Title: Mapk14 (Mitogen-activated protein kinase 14) in Rattus norvegicus

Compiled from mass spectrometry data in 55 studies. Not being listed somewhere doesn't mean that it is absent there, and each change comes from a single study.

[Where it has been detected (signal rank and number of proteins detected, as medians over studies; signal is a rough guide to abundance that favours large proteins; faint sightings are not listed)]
* spleen | rank 500 of 2600 (1 study)
* skeletal muscle | rank 430 of 1700 (1 study)
* NR8383 cells | rank 880 of 6000 (1 study)
* heart ventricle | rank 550 of 2100 (1 study)
* primitive heart tube | rank 1000 of 7100 (1 study)
* heart primordium | rank 1200 of 7200 (1 study)
* right ventricle | rank 830 of 3200 (2 studies, 150 to 1500)
* plantaris muscle | rank 540 of 1100 (1 study)
* INS-1 cells | rank 1300 of 5000 (1 study)
* INS-1 832/13 cells | rank 1100 of 3200 (1 study)
* NR8383 macrophages | rank 810 of 1300 (1 study)
* right atrium | rank 1700 of 5700 (1 study)
* heart | rank 1300 of 3200 (10 studies, middle half 1000 to 1900)
* left ventricle | rank 1700 of 5400 (1 study)
* heart left ventricle | rank 1400 of 3300 (4 studies, 850 to 1800)
* RCS cells | rank 1400 of 3400 (1 study)
* left atrium | rank 1800 of 5600 (1 study)
* PC12 cells | rank 1400 of 2900 (2 studies, 870 to 1800)
* prostate | rank 1600 of 3900 (1 study)
* cardiomyocytes | rank 1600 of 4000 (3 studies, 1600 to 2700)
* INS-1E cells | rank 2100 of 6300 (2 studies, 1600 to 2600)
* urine | rank 1200 of 1900 (1 study)
* cardiac fibroblasts | rank 1600 of 2800 (1 study)
* neurointermediate lobe of pituitary | rank 2600 of 7400 (2 studies, 2000 to 3200)
* kidney tubules | rank 2300 of 5900 (1 study)
* ovary | rank 1600 of 2400 (1 study)
* atrial cardiomyocytes | rank 2200 of 4400 (1 study)
* cultured neuronal cells | rank 2800 of 6300 (1 study)
* Sertoli cells | rank 2400 of 4400 (1 study)
* liver | rank 2200 of 3500 (7 studies, 1000 to 2800)
* kidney | rank 2900 of 6200 (4 studies, 880 to 3500)
* glomerulus | rank 3200 of 6200 (1 study)
* astrocytes | rank 2500 of 3700 (1 study)
* spinal cord | rank 3800 of 6700 (2 studies, 3200 to 4300)
* lung | rank 3400 of 5100 (3 studies, 630 to 3900)
* bone marrow mesenchymal stromal cells | rank 4200 of 7300 (1 study)

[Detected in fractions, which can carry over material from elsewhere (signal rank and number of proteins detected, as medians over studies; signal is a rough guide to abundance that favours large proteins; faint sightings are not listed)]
* INS-1E cells, cytoplasm | rank 1400 of 6800 (1 study)

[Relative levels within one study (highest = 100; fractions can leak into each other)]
* skeletal muscle 100, spleen 69, lung 56, heart 48, down to brain 28
* fractions of INS-1E cells: cytoplasm 100, whole 41, nucleus 2, membranes 2

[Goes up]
* right cerebral cortex of adult rats | MCAO with 1 day reperfusion vs sham | 1.7x (n=4)
* membrane-enriched fraction of rat L6 myoblast cell line differentiated into myotubes | 1 day of differentiation vs undifferentiated myoblasts | 1.4x (n=3)
* membrane-enriched fraction of rat L6 myoblast cell line differentiated into myotubes | 3 days of differentiation vs undifferentiated myoblasts | 1.5x (n=3)
* membrane-enriched fraction of rat L6 myoblast cell line differentiated into myotubes | 7-day myotubes vs undifferentiated myoblasts | 1.5x (n=3)

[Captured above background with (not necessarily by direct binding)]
* neonatal rat ventricular myocytes expressing APEX, streptavidin pull-downs | p38alpha-APEX vs APEX alone, sorbitol | 74x (n=3)

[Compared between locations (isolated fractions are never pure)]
* femoral bone tissue of rats | defect callus with scaffold vs contralateral bone, diabetic rats, 21 days | 1.5x lower (n=4)
* Rattus norvegicus INS-1E cells | cytoplasm vs total lysate | 1.9x higher (n=3)
* Rattus norvegicus INS-1E cells | membrane fraction vs total lysate | 23x lower (n=3)
* Rattus norvegicus INS-1E cells | nucleus vs total lysate | 19x lower (n=3)
* Rattus norvegicus | skeletal muscle vs heart | 2.4x higher (n=8, technical repeats)

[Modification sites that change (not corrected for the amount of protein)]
* T180 and/or Y182 phosphorylation (P70618): differentiated rat L6 myotubes | hyperosmotic stress vs untreated | 7.3x higher (n=3)